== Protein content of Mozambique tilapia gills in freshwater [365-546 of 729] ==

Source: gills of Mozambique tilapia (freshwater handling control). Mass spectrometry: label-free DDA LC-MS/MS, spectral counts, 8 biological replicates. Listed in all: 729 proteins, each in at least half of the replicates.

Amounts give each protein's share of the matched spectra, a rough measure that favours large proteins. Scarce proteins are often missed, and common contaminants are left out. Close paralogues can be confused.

* glutathione S-transferase A (XP_003448935.1)  0.053%
* xaa-Pro dipeptidase (XP_003437601.1)  0.053%
* probable aminopeptidase NPEPL1 (XP_003441551.1)  0.053%, seen in 6 of 8
* transaldolase (XP_003450837.1)  0.053%, seen in 6 of 8
* collagen alpha-2(VI) chain (XP_025759891.1)  0.053%
* galectin-9 (XP_003458375.1)  0.052%
* ras-related protein Rab-5C (XP_003441886.1)  0.052%
* actin-related protein 2/3 complex subunit 4 (XP_003442707.1)  0.052%
* ADP-ribosylation factor 5 (XP_003448799.3)  0.052%
* complement factor B (XP_005472242.1)  0.051%, seen in 6 of 8
* hydroxysteroid dehydrogenase-like protein 2 (XP_003440257.1)  0.051%
* coatomer subunit beta' (XP_005476160.1)  0.051%, seen in 7 of 8
* XP_003449042.1  0.051%, seen in 7 of 8
* XP_003447598.1  0.051%, seen in 7 of 8
* 40S ribosomal protein S9 (XP_003450729.1)  0.05%
* glycogen phosphorylase, muscle form (XP_003459757.1)  0.05%
* annexin A10 (NP_001266527.1)  0.05%
* dihydrolipoyllysine-residue succinyltransferase component of 2-oxoglutarate dehydrogenase complex, mitochondrial (XP_003453119.1)  0.05%
* cell division control protein 42 homolog (XP_003452737.1)  0.05%
* XP_005453557.1  0.05%
* apoptosis-inducing factor 2 (XP_019222170.1)  0.049%
* aspartate--tRNA ligase, cytoplasmic (XP_003445448.1)  0.049%
* F-actin-capping protein subunit alpha-1 (XP_003453692.1)  0.049%, seen in 7 of 8
* high mobility group protein B1 (XP_019219275.1)  0.049%
* lamin-B2 (XP_003448885.1)  0.049%, seen in 7 of 8
* coronin-1C isoform X1 (XP_005473393.1)  0.049%, seen in 7 of 8
* alanine--tRNA ligase, cytoplasmic (XP_003439495.1)  0.048%, seen in 6 of 8
* envoplakin (XP_003448016.1)  0.048%
* eukaryotic initiation factor 4A-III (XP_003459823.1)  0.048%
* phosphoglycerate mutase 1 (XP_003455876.1)  0.048%, seen in 5 of 8
* septin-2B isoform X2 (XP_003437838.1)  0.048%, seen in 7 of 8
* 60S ribosomal protein L11 (XP_003458587.1)  0.047%
* T-complex protein 1 subunit gamma (XP_003459703.1)  0.047%, seen in 7 of 8
* T-complex protein 1 subunit delta (XP_003454176.1)  0.047%
* actin-related protein 3 (XP_003453234.1)  0.047%
* 60S ribosomal protein L7a (XP_003449652.1)  0.047%, seen in 7 of 8
* Large ribosomal subunit protein eL18 (rpl18)  0.047%
* eukaryotic translation initiation factor 3 subunit I (XP_003443814.1)  0.047%
* glutathione S-transferase A isoform X1 (XP_019206138.1)  0.046%
* glutamate dehydrogenase 1, mitochondrial (XP_003457513.1)  0.046%
* sulfide:quinone oxidoreductase, mitochondrial (XP_003443909.1)  0.046%
* complement C3 (XP_013129721.1)  0.046%
* 60S ribosomal protein L6 (XP_013130339.1)  0.046%
* protein ABHD14B (XP_003448365.1)  0.044%, seen in 7 of 8
* deoxynucleoside triphosphate triphosphohydrolase SAMHD1 isoform X1 (XP_019205258.1)  0.044%, seen in 5 of 8
* 26S proteasome non-ATPase regulatory subunit 2 (XP_003456348.1)  0.043%
* XP_003440415.1  0.042%
* parvalbumin beta (XP_003452874.1)  0.042%, seen in 7 of 8
* vacuolar protein sorting-associated protein 35 isoform X2 (XP_013122406.1)  0.042%, seen in 7 of 8
* angiotensinogen (XP_003438333.1)  0.041%, seen in 5 of 8
* calponin-2 (XP_003437812.1)  0.041%, seen in 7 of 8
* protamine-like protein (XP_003446112.1)  0.041%
* histone H2A.Z isoform X2 (XP_003458968.1)  0.041%, seen in 7 of 8
* mucin-5AC (XP_019209598.1)  0.041%
* proteasome subunit alpha type-2 (XP_003443740.1)  0.041%, seen in 6 of 8
* CDGSH iron-sulfur domain-containing protein 1 (XP_003451823.1)  0.041%
* ubiquitin-conjugating enzyme E2 variant 1 isoform X2 (XP_005452261.1)  0.041%
* uncharacterized protein LOC109197456 (XP_025759683.1)  0.041%
* gelsolin (XP_019202941.1)  0.04%
* XP_025762550.1  0.04%
* XP_005477380.1  0.04%, seen in 6 of 8
* XP_003441796.1  0.04%, seen in 7 of 8
* inter-alpha-trypsin inhibitor heavy chain H3 (XP_019214224.1)  0.04%
* creatine kinase M-type (XP_003456429.1)  0.04%, seen in 7 of 8
* serotransferrin-like precursor (NP_001298250.1)  0.039%, seen in 4 of 8
* ras-related protein Rab-2A (XP_003453208.1)  0.039%, seen in 7 of 8
* XP_003440282.1  0.039%, seen in 7 of 8
* beta-hexosaminidase subunit beta isoform X2 (XP_003449709.1)  0.039%, seen in 7 of 8
* actin, cytoplasmic 1 (XP_003455994.1)  0.039%, seen in 7 of 8
* apolipoprotein D-like (XP_003439214.1)  0.038%, seen in 7 of 8
* parvalbumin beta (XP_013129480.1)  0.038%
* grancalcin (XP_003459672.1)  0.038%, seen in 6 of 8
* putative aminopeptidase W07G4.4 (XP_013130330.1)  0.038%
* cullin-associated NEDD8-dissociated protein 1 (XP_003448129.1)  0.038%, seen in 7 of 8
* heterogeneous nuclear ribonucleoprotein A/B (XP_003455225.1)  0.038%
* 60S acidic ribosomal protein P1 (XP_003444159.1)  0.037%, seen in 6 of 8
* electron transfer flavoprotein subunit beta (XP_003450579.1)  0.037%, seen in 7 of 8
* 60S ribosomal protein L14 (XP_003458545.1)  0.037%
* alpha-2-macroglobulin isoform X1 (XP_019212896.1)  0.037%
* biotinidase isoform X1 (XP_019206436.1)  0.036%, seen in 7 of 8
* fetuin-B (XP_019202528.1)  0.036%
* ES1 protein homolog, mitochondrial (XP_003451660.1)  0.036%, seen in 7 of 8
* aldehyde dehydrogenase family 9 member A1 (XP_019207066.1)  0.036%
* arginase-1 (XP_003449536.1)  0.036%, seen in 7 of 8
* complement component 1 Q subcomponent-binding protein, mitochondrial (XP_003458099.1)  0.036%, seen in 7 of 8
* nascent polypeptide-associated complex subunit alpha isoform X3 (XP_005448686.1)  0.036%, seen in 7 of 8
* tubulin alpha chain (XP_019200613.1)  0.035%
* pre-mRNA-processing factor 19 (XP_003444775.1)  0.035%, seen in 7 of 8
* alpha-2-macroglobulin-like (XP_025760678.1)  0.035%
* NACHT, LRR and PYD domains-containing protein 12 isoform X1 (XP_019212175.1)  0.034%, seen in 7 of 8
* serine/threonine-protein phosphatase alpha-2 isoform (XP_003458780.1)  0.034%
* 40S ribosomal protein S28 (XP_003437817.1)  0.034%, seen in 6 of 8
* eukaryotic translation initiation factor 3 subunit B (XP_003456022.2)  0.034%, seen in 5 of 8
* carbonyl reductase (XP_005473785.1)  0.034%, seen in 7 of 8
* drebrin-like protein isoform X1 (XP_005473244.1)  0.034%, seen in 6 of 8
* FK506-binding protein 1 (XP_003438103.1)  0.034%, seen in 7 of 8
* collagen alpha-5(IV) chain isoform X1 (XP_019211752.1)  0.034%, seen in 6 of 8
* unconventional myosin-Ic isoform X2 (XP_019223266.1)  0.034%, seen in 7 of 8
* programmed cell death 6-interacting protein isoform X1 (XP_005478663.1)  0.034%, seen in 6 of 8
* very long-chain specific acyl-CoA dehydrogenase, mitochondrial (XP_003458925.1)  0.034%, seen in 6 of 8
* NAD(P)H dehydrogenase [quinone] 1 (XP_013128548.1)  0.033%, seen in 7 of 8
* XP_003449234.1  0.033%
* acetyl-CoA acetyltransferase, mitochondrial (XP_003449855.1)  0.033%
* thioredoxin reductase 1, cytoplasmic (XP_003442708.1)  0.033%
* ATP synthase subunit O, mitochondrial (XP_003455220.1)  0.033%, seen in 5 of 8
* gastrotropin (XP_003455222.1)  0.032%, seen in 6 of 8
* glutaredoxin-1 (XP_003442748.1)  0.032%, seen in 7 of 8
* succinate--CoA ligase (XP_003454252.1)  0.032%, seen in 5 of 8
* probable ATP-dependent RNA helicase DDX5 isoform X1 (XP_003443141.1)  0.032%, seen in 7 of 8
* 26S proteasome non-ATPase regulatory subunit 11A (XP_003446450.1)  0.032%, seen in 7 of 8
* thioredoxin-dependent peroxide reductase, mitochondrial (XP_003441116.1)  0.032%, seen in 6 of 8
* succinyl-CoA:3-ketoacid coenzyme A transferase 1, mitochondrial (XP_003446128.1)  0.031%, seen in 7 of 8
* actin-related protein 2/3 complex subunit 5 (XP_005465021.1)  0.031%
* ribosomal protein S6 kinase alpha-2 (XP_003442358.1)  0.031%
* plasminogen activator inhibitor 1 RNA-binding protein isoform X2 (XP_019207331.1)  0.031%
* ras-related protein R-Ras isoform X1 (XP_005461655.1)  0.031%, seen in 7 of 8
* XP_003454295.4  0.031%, seen in 7 of 8
* 10 kDa heat shock protein, mitochondrial isoform X2 (XP_005475234.2)  0.031%
* thioredoxin domain-containing protein 5 (XP_003443576.1)  0.031%, seen in 6 of 8
* XP_003443530.1  0.03%, seen in 6 of 8
* dolichyl-diphosphooligosaccharide--protein glycosyltransferase 48 kDa subunit (XP_003455360.1)  0.03%, seen in 6 of 8
* XP_013128756.1  0.03%
* proliferation-associated protein 2G4 (XP_003448224.1)  0.03%, seen in 6 of 8
* phosphatidylinositol transfer protein alpha isoform (XP_003456350.1)  0.03%, seen in 6 of 8
* alpha-parvin isoform X1 (XP_003439473.1)  0.03%
* mucin-5AC-like (XP_025764249.1)  0.03%, seen in 7 of 8
* N-acylethanolamine-hydrolyzing acid amidase (XP_005450218.1)  0.03%, seen in 6 of 8
* XP_019206141.1  0.03%, seen in 7 of 8
* glucose-6-phosphate 1-dehydrogenase isoform X1 (XP_013131145.2)  0.029%, seen in 7 of 8
* atlastin-3 (XP_003444795.1)  0.029%
* twinfilin-1 (XP_003443960.1)  0.029%, seen in 6 of 8
* periplakin (XP_005462919.1)  0.029%
* NLR family CARD domain-containing protein 3-like (XP_025761070.1)  0.029%, seen in 7 of 8
* peroxiredoxin-1 (XP_003453408.1)  0.029%, seen in 7 of 8
* mitogen-activated protein kinase 1 (XP_003454034.2)  0.029%, seen in 5 of 8
* XP_005463997.1  0.028%, seen in 7 of 8
* sodium/potassium-transporting ATPase subunit alpha-1 (XP_005452414.1)  0.028%, seen in 6 of 8
* eukaryotic translation initiation factor 3 subunit K isoform X2 (XP_003449003.1)  0.028%
* ammonium transporter Rh type A (XP_003446348.1)  0.028%
* succinate--CoA ligase (XP_003449549.1)  0.028%, seen in 5 of 8
* ras-related C3 botulinum toxin substrate 3 (XP_003454089.1)  0.028%
* 40S ribosomal protein S8 (XP_003448492.1)  0.028%
* calcium-binding mitochondrial carrier protein Aralar1 isoform X1 (XP_003438251.1)  0.028%, seen in 7 of 8
* dipeptidyl peptidase 3 isoform X2 (XP_003447001.1)  0.028%, seen in 6 of 8
* rhamnose-binding lectin (XP_019204912.1)  0.028%, seen in 5 of 8
* XP_003454629.1  0.028%, seen in 7 of 8
* antithrombin-III (XP_003448825.2)  0.028%, seen in 6 of 8
* XP_003449338.2  0.027%, seen in 6 of 8
* adseverin isoform X1 (XP_003455287.1)  0.027%, seen in 7 of 8
* alpha-actinin-3 (XP_003447595.1)  0.027%, seen in 5 of 8
* annexin A13 (XP_003439332.1)  0.027%
* heterogeneous nuclear ribonucleoprotein Q isoform X2 (XP_003453308.2)  0.027%
* 40S ribosomal protein S27 (XP_003452490.1)  0.027%, seen in 7 of 8
* small nuclear ribonucleoprotein Sm D3 (XP_003444394.1)  0.027%, seen in 7 of 8
* fructose-1,6-bisphosphatase 1 (XP_003444529.2)  0.027%, seen in 6 of 8
* cystatin-B (XP_003443657.1)  0.026%, seen in 4 of 8
* ras-related protein Rab-11B (XP_003439921.1)  0.026%
* myosin light chain kinase, smooth muscle isoform X2 (XP_019208246.1)  0.026%
* RNA-binding protein FUS isoform X2 (XP_005454399.1)  0.026%, seen in 6 of 8
* 2',3'-cyclic-nucleotide 3'-phosphodiesterase (XP_003442201.1)  0.026%, seen in 6 of 8
* XP_003455046.1  0.026%
* valine--tRNA ligase (XP_003450645.3)  0.026%, seen in 7 of 8
* nicotinamide phosphoribosyltransferase (XP_003450758.3)  0.026%, seen in 6 of 8
* NADH-ubiquinone oxidoreductase 75 kDa subunit, mitochondrial (XP_003455932.1)  0.026%, seen in 6 of 8
* granzyme A isoform X1 (XP_019221194.1)  0.025%, seen in 7 of 8
* complement C3 (XP_005454886.2)  0.025%
* V-type proton ATPase subunit B, brain isoform (XP_003455042.1)  0.025%, seen in 4 of 8
* glycogen phosphorylase, muscle form (XP_003446809.1)  0.025%, seen in 6 of 8
* rRNA 2'-O-methyltransferase fibrillarin (XP_003446214.2)  0.024%, seen in 7 of 8
* myosin heavy chain, fast skeletal muscle (XP_019213376.1)  0.024%, seen in 5 of 8
* serine/threonine-protein phosphatase PP1-gamma catalytic subunit (XP_003448647.1)  0.024%
* proteasome subunit alpha-type 8 (XP_003438172.1)  0.024%, seen in 5 of 8
* importin subunit beta-1 (XP_003442474.2)  0.024%, seen in 6 of 8
* saccharopine dehydrogenase-like oxidoreductase (XP_003454570.1)  0.024%
* transcriptional activator protein Pur-beta (XP_003439530.1)  0.024%, seen in 6 of 8
* eukaryotic peptide chain release factor subunit 1 (XP_005467712.1)  0.024%, seen in 7 of 8
* LIM and senescent cell antigen-like-containing domain protein 1 isoform X2 (XP_003445768.1)  0.024%, seen in 7 of 8
* propionyl-CoA carboxylase alpha chain, mitochondrial isoform X2 (XP_003456712.2)  0.024%, seen in 6 of 8
* ATP synthase subunit beta, mitochondrial (XP_003447376.1)  0.023%
* chymotrypsinogen B (XP_005461921.2)  0.023%
* 40S ribosomal protein S7 (XP_019201377.1)  0.023%, seen in 5 of 8
* 60S ribosomal protein L15 (XP_003455275.1)  0.023%, seen in 5 of 8